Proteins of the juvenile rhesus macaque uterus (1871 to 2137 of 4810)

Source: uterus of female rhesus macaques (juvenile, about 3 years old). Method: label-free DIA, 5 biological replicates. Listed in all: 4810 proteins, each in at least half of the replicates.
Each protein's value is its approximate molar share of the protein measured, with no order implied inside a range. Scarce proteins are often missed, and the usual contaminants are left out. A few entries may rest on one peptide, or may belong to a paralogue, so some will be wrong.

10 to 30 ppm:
- A0A0H4LFQ9 Immunglobulin light chain variable region
- A0A1D5Q0P9
- A0A1D5Q182
- A0A1D5Q1E8
- A0A1D5Q1W7
- A0A1D5Q2L0
- A0A1D5Q3F3
- A0A1D5Q4E0
- A0A1D5Q500
- A0A1D5Q7D1
- A0A1D5Q7J2
- A0A1D5Q9A9
- A0A1D5QB71
- A0A1D5QBC4 RNA-binding protein 3
- A0A1D5QBE1
- A0A1D5QE69
- A0A1D5QEX3
- A0A1D5QJY8
- A0A1D5QLD7
- A0A1D5QLH9
- A0A1D5QPJ3
- A0A1D5QPP4
- A0A1D5QU76 Enolase-phosphatase 1
- A0A1D5R167
- A0A1D5R3E6
- A0A1D5RAS0
- A0A1D5RAV0
- A0A1D5RDD4
- A0A1D5RDF7
- A0A1D5REF1
- A0A1D5RGD0
- A0A1D5RGV2 Ig-like domain-containing protein
- A0A1D5RIY4
- A0A1D5RL12
- ABHD16A Phosphatidylserine lipase ABHD16A
- ABI1 Abl interactor 1
- ADGRE2 Adhesion G protein-coupled receptor E2
- AFAP1L2 Actin filament-associated protein 1-like 2
- ALCAM CD166 antigen
- ANO6 Anoctamin
- APCS Pentraxin family member
- APEH Acylamino-acid-releasing enzyme
- APH1A Gamma-secretase subunit APH-1
- ARHGAP17 Rho GTPase-activating protein 17
- ARHGEF7 Rho guanine nucleotide exchange factor 7
- ASPA Aspartoacylase
- ASRGL1 Isoaspartyl peptidase/L-asparaginase
- ATL3 Atlastin GTPase 3
- ATP6V1G1 V-type proton ATPase subunit G
- B3GLCT Beta-1,3-glucosyltransferase
- BOLA1 BolA-like protein 1
- BRK1 Protein BRICK1
- BZW1 Basic leucine zipper and W2 domains 1
- C1H1orf198 Chromosome 1 C1orf198 homolog
- C1S Complement C1s subcomponent
- C2 Complement C2
- C8A Complement C8 alpha chain
- CAND2 Cullin-associated NEDD8-dissociated protein 2 isoform 1
- CARM1 Histone-arginine methyltransferase CARM1
- CBX5 Chromobox 5
- CCAR1 Cell division cycle and apoptosis regulator protein 1
- CCDC22 Coiled-coil domain-containing protein 22
- CD151 Tetraspanin
- CD248 Endosialin
- CD34 CD34 molecule
- CD55 Complement decay-accelerating factor
- CDH11 Cadherin 11
- CDKN2C Cyclin-dependent kinase 4 inhibitor C
- CELF2 CUGBP Elav-like family member 2
- CGGBP1 CGG triplet repeat-binding protein 1
- CHMP5 Charged multivesicular body protein 5
- CHP1 Calcineurin like EF-hand protein 1
- CMA1 Chymase
- CNTRL Centriolin
- COL4A5 Collagen type IV alpha 5 chain
- COL5A1 Collagen type V alpha 1 chain
- COPS5 COP9 signalosome complex subunit 5
- COPS8 COP9 signalosome complex subunit 8
- CRMP1 Dihydropyrimidinase-related protein 1
- CRYL1 L-gulonate 3-dehydrogenase
- CRYZ Quinone oxidoreductase
- CSNK2B Casein kinase II subunit beta
- CTSZ Cathepsin Z
- CYB5B Cytochrome b5 type B
- CYGB Cytoglobin
- DCLK1 Serine/threonine-protein kinase DCLK1
- DENND2A DENN domain containing 2A
- DKC1 H/ACA ribonucleoprotein complex subunit DKC1
- DLG1 Disks large homolog 1
- DST Dystonin
- DYNLL1 Dynein light chain
- EGK_00225 Serine/threonine-protein kinase mTOR
- EGK_02132 Translin-associated protein X
- EGK_02495 Protein CGI-301
- EGK_02851 Ig-like domain-containing protein
- EGK_05707 Ig-like domain-containing protein
- EGK_05989 Dr1-associated corepressor
- EGK_06790 DUF1907 domain-containing protein
- EGK_07906 Extracellular matrix protein 2
- EGK_08060 Mitochondrial 2-oxoglutarate/malate carrier protein
- EGK_09942 Perilipin-4
- EGK_09974 NADH dehydrogenase [ubiquinone] 1 alpha subcomplex subunit 11
- EGK_10563 26S proteasome non-ATPase regulatory subunit 8
- EGK_14678 Phostensin
- EGK_17580 non-specific serine/threonine protein kinase
- EGK_19345 Protein scribble homolog
- EGK_20077 Caspase 7
- EGK_21185 NAD(P) transhydrogenase, mitochondrial
- EGK_21395 Ig-like domain-containing protein
- EGK_21572 Di-N-acetylchitobiase
- EIF3D Eukaryotic translation initiation factor 3 subunit D
- ELANE Elastase, neutrophil expressed
- EPRS Bifunctional glutamate/proline--tRNA ligase
- ERAP1 Aminopeptidase
- F12 Coagulation factor XII
- F13A1 Coagulation factor XIII A chain
- F6S139
- F6S3T8
- F6SMC2
- F6SSZ5
- F6TG20
- F6TZC2
- F6U3G9
- F6U8V6
- F6VB85
- F6W1J6
- F6W8L6
- F6WLV7
- F7B0Z5
- F7BA16
- F7C5U8
- F7CH76
- F7EEB8
- F7FLE8
- F7G3M3
- F7G8J6
- F7H0J5
- FHL2 Four and a half LIM domains 2
- FHL3 Four and a half LIM domains protein 3
- FRZB Secreted frizzled-related protein 3
- FUBP3 Far upstream element-binding protein 3
- G7MTQ3
- GADD45GIP1 Large ribosomal subunit protein mL64
- GAR1 H/ACA ribonucleoprotein complex subunit
- GATM Glycine amidinotransferase
- GBE1 1,4-alpha-glucan-branching enzyme
- GFUS GDP-L-fucose synthase
- GIT2 GIT ArfGAP 2
- GLB1 Beta-galactosidase
- GLRX5 Glutaredoxin-related protein 5, mitochondrial
- GM2A Ganglioside GM2 activator
- GMFB Glia maturation factor
- GMPPB Mannose-1-phosphate guanylyltransferase catalytic subunit beta
- GMPS GMP synthase [glutamine-hydrolyzing]
- GNB4 G protein subunit beta 4
- GPS1 COP9 signalosome complex subunit 1
- GSTA3 Glutathione S-transferase
- GSTK1 Glutathione S-transferase kappa
- GUCY1B1 Guanylate cyclase soluble subunit beta-1
- H9FRU4
- HCK Tyrosine-protein kinase
- HTRA2 Serine protease HTRA2, mitochondrial
- I2CYY2
- ICAM1 Intercellular adhesion molecule 1
- IDH3B Isocitrate dehydrogenase [NAD] subunit, mitochondrial
- IGFBP6 Insulin-like growth factor-binding protein 6
- KIF5B Kinesin-like protein
- KLC2 Kinesin light chain
- LAMTOR3 Ragulator complex protein LAMTOR3
- LANCL2 LanC-like protein 2
- LGALS3BP Galectin-3-binding protein
- LINS1 Wnt-signaling molecule Lines-like protein 1
- LOC716188 Nipsnap homolog 3B
- LOC716490 Uncharacterized protein
- LSP1 Lymphocyte specific protein 1
- LTBP2 Latent-transforming growth factor beta-binding protein 2
- Mamu-DPB1 MHC class II protein
- Mamu-DRA1 MHC class II antigen
- MBL1 Mannose-binding protein C
- MEIS2 Meis homeobox 2
- MGP Matrix Gla protein
- MMP23 Matrix metalloproteinase-23
- MPI Mannose-6-phosphate isomerase
- MTMR10 Myotubularin-related protein 10
- MYL6B Myosin light chain 6B
- NCF2 Neutrophil cytosol factor 2
- ND1 NADH-ubiquinone oxidoreductase chain 1
- NDUFS2 NADH dehydrogenase [ubiquinone] iron-sulfur protein 2, mitochondrial
- NFYB Nuclear transcription factor Y subunit beta
- NHLRC2 NHL repeat-containing protein 2
- NIT1 Deaminated glutathione amidase
- NT5C 5'(3')-deoxyribonucleotidase, cytosolic type
- NTPCR Cancer-related nucleoside-triphosphatase
- NUDT2 Bis(5'-nucleosyl)-tetraphosphatase [asymmetrical]
- NUDT5 ADP-sugar pyrophosphatase
- NUP205 Nucleoporin 205
- OSBP Oxysterol-binding protein
- PAPSS2 3'-phosphoadenosine 5'-phosphosulfate synthase 2
- PCCB Propionyl-CoA carboxylase beta chain, mitochondrial
- PCNA DNA sliding clamp PCNA
- PECR Peroxisomal trans-2-enoyl-CoA reductase
- PFDN5 Prefoldin subunit 5
- PICALM Phosphatidylinositol-binding clathrin assembly protein
- PLBD1 Phospholipase B-like
- PLXDC2 Plexin domain containing 2
- POR NADPH--cytochrome P450 reductase
- PPP1CC Serine/threonine-protein phosphatase
- PPP2R5E Serine/threonine-protein phosphatase 2A 56 kDa regulatory subunit
- PPT1 Palmitoyl-protein thioesterase 1
- PRKAA1 5'-AMP-activated protein kinase catalytic subunit alpha-1
- PRPSAP1 Phosphoribosyl pyrophosphate synthase-associated protein 1
- PRPSAP2 Phosphoribosyl pyrophosphate synthase-associated protein 2
- PSMB3 Proteasome subunit beta
- PSMD13 26S proteasome non-ATPase regulatory subunit 13
- PSMD6 26S proteasome non-ATPase regulatory subunit 6
- PSMD7 26S proteasome non-ATPase regulatory subunit 7
- PTER N-acetyltaurine hydrolase
- PTPRA Receptor-type tyrosine-protein phosphatase alpha
- PTPRZ1 Receptor-type tyrosine-protein phosphatase zeta
- PXN Paxillin
- RAB13 Ras-related protein Rab-13
- RAB1A RAB1A, member RAS onco family
- RAB34 Ras-related protein Rab-34
- RAB8A small monomeric GTPase
- RAI14 Retinoic acid induced 14
- RAPGEF1 CRK SH3-binding GNRP
- RAVER1 Ribonucleoprotein PTB-binding 1
- RBM45 RNA-binding protein 45
- RECQL ATP-dependent DNA helicase
- RNASE4 Ribonuclease 4
- ROCK2 Rho-associated protein kinase
- RPRD1B Regulation of nuclear pre-mRNA domain-containing protein
- RTN3 Reticulon
- S100A16 Protein S100
- SAMM50 SAMM50 sorting and assembly machinery component
- SBDS Ribosome maturation protein SBDS
- SCP2 Sterol carrier protein 2
- SERPIND1 Heparin cofactor 2
- SF3B4 Splicing factor 3B subunit 4
- SGTA Small glutamine-rich tetratricopeptide repeat-containing protein alpha
- SLC25A1 Tricarboxylate transport protein, mitochondrial
- SNRNP40 U5 small nuclear ribonucleoprotein 40 kDa protein
- SNTB1 Beta-1-syntrophin
- SNW1 SNW domain-containing protein 1
- SPON1 Spondin-1
- SPTBN4 Spectrin beta chain, brain 3 isoform sigma5
- ST5 Suppression of tumorigenicity 5 protein isoform 1
- STAT5A Signal transducer and activator of transcription
- STT3B Dolichyl-diphosphooligosaccharide--protein glycosyltransferase subunit STT3B
- SUN2 SUN domain-containing protein 2 isoform b
- SYNGR2 Synaptogyrin
- TECR Very-long-chain enoyl-CoA reductase
- THOP1 Thimet oligopeptidase
- TM9SF3 Transmembrane 9 superfamily member
- TMOD1 Tropomodulin-1
- TOP2B DNA topoisomerase 2
- TRIM25 E3 ubiquitin/ISG15 ligase TRIM25
- TTLL12 Tubulin--tyrosine ligase-like protein 12
- UBA3 NEDD8-activating enzyme E1 catalytic subunit
- UBE2D1 CDGSH iron-sulfur domain-containing protein 1
- UBQLN4 Ubiquilin-4
- USO1 General vesicular transport factor p115
- VWA5A von Willebrand factor A domain-containing protein 5A
- WASF2 Wiskott-Aldrich syndrome protein family member
- WFS1 Wolframin
- XPR1 Solute carrier family 53 member 1
- YAP1 Transcriptional coactivator YAP1